Unc80 – Protein unc-80 homolog in Mus musculus

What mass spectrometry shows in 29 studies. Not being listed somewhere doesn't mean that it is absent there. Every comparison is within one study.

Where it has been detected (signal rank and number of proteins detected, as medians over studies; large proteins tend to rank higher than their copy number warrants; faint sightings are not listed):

- MIN6 cells  rank 620 of 8300 (1 study)
- colon absorptive progenitor cells  rank 310 of 1600 (1 study)
- colon secretory progenitor cells  rank 270 of 1100 (1 study)
- colon crypt stem cells  rank 540 of 1600 (1 study)
- colon enterocytes  rank 560 of 1500 (1 study)
- colon tuft cells  rank 540 of 830 (1 study)
- cortical GFP-negative cells  rank 1400 of 3200 (1 study)
- hippocampus  rank 2700 of 5900 (4 studies, 1200 to 3800)
- thalamus  rank 3400 of 8800 (1 study)
- kidney  rank 3900 of 8200 (2 studies, 1200 to 6500)
- brain  rank 3400 of 6100 (7 studies, 920 to 3800)
- cerebral cortex  rank 3700 of 7200 (3 studies, 2200 to 5000)
- retina  rank 3900 of 7300 (1 study)
- pancreatic islets  rank 4000 of 5900 (1 study)
- testis  rank 4900 of 8400 (1 study)
- spinal cord  rank 4500 of 6900 (1 study)
- hippocampal neurons  rank 5300 of 8000 (1 study)
- lung  rank 6000 of 9700 (1 study)

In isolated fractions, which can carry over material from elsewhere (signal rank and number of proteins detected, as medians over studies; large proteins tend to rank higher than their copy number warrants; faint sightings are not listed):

- lung, nuclear extract  rank 600 of 7400 (1 study)
- cerebral cortex, synaptoneurosomes  rank 1800 of 8600 (1 study)

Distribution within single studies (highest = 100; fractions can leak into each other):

- brain 100, liver 50, kidney 32

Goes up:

- 4 weeks vs 1 week of age — brain of C57BL/6J mice — quantified only in 4 weeks (n=9)

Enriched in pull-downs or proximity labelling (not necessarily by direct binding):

- poly-dG pull-down vs poly-dA pull-down — biotin-poly-dG (15-mer) pull-downs from brain lysate of 16-week-old C57BL/6J mice vs biotin-poly-dA (15-mer) pull-downs from brain lysate of 16-week-old C57BL/6J mice — quantified only in poly-dG (n=2)

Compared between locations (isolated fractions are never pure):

- GFP-positive interneurons vs GFP-negative cells, both from sham mice — Mus musculus — quantified only in Sham GFP- (n=6)
- kidney vs brain — Mus musculus — 1.5× lower (n=2)
- kidney vs brain — Mus musculus — 3.2× lower (n=2)
- kidney vs liver, ZT7 — Mus musculus nuclear extract — quantified only in Kidney ZT7 (n=3)
- liver vs brain — Mus musculus — 1.7× lower (n=2)
- liver vs brain — Mus musculus — 2× lower (n=2)
- lung vs liver, ZT7 — Mus musculus nuclear extract — quantified only in Lung ZT7 (n=3)

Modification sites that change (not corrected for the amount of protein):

- S1259 phosphorylation (Q8BLN6): high KCl (56 mM, 5 min) vs low KCl (5.6 mM, 5 min) — cultured hippocampal neurons from mouse embryos (DIV21) — 2× lower (n=4)
- S166 phosphorylation (Q8BLN6): TrkC D240A;D242A knock-in vs wild type — cortex of 4-6 week-old mice — 1.4× lower (n=4)
- S166 phosphorylation (Q8BLN6): pilocarpine-induced status epilepticus vs mock treatment, both 4 h after, diazepam given to both — hippocampus of adult male C57BL/6N mice — 1.6× higher (n=4)
- S423 phosphorylation (Q8BLN6): TrkC D240A;D242A knock-in vs wild type — cortex of 4-6 week-old mice — 1.4× higher (n=4)
- S707 phosphorylation (Q8BLN6): high KCl (56 mM, 5 min) vs low KCl (5.6 mM, 5 min) — cultured hippocampal neurons from mouse embryos (DIV21) — 1.8× higher (n=4)